# PACS1 – Phosphofurin acidic cluster sorting protein 1 in Bos taurus

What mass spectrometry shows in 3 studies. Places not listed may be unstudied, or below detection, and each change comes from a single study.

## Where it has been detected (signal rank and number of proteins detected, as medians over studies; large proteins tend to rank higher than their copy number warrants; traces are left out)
• arcuate nucleus — #1300 of 4300 (1 study)
• kidney — #2800 of 5200 (1 study)
• testis — #2800 of 4400 (1 study)